# Bak1 – BCL2-antagonist/killer 1, Rattus norvegicus

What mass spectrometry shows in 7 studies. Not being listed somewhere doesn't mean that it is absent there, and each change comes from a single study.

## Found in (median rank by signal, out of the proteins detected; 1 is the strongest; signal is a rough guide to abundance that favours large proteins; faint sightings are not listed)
- bone marrow mesenchymal stromal cells  rank 1800 of 7300 (1 study)
- Sertoli cells  rank 1600 of 4400 (1 study)
- cardiomyocytes  rank 1600 of 4000 (1 study)
- atrial cardiomyocytes  rank 1900 of 4400 (1 study)
- NR8383 cells  rank 2800 of 6000 (1 study)
- kidney tubules  rank 2900 of 5900 (1 study)
- glomerulus  rank 3000 of 6200 (1 study)
- INS-1E cells  rank 4100 of 10000 (1 study)

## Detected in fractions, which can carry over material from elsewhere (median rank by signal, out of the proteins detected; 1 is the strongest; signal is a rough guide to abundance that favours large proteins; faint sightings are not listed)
- INS-1E cells, nucleus  rank 1100 of 9300 (1 study)

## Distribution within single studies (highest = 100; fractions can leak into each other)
- fractions of INS-1E cells: nucleus 100, whole 12, membranes 10, cytoplasm 2

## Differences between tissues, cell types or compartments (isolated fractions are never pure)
- cytoplasm vs total lysate [Rattus norvegicus INS-1E cells]: 7.2-fold lower (n=3)
- nucleus vs total lysate [Rattus norvegicus INS-1E cells]: 7.9-fold higher (n=3)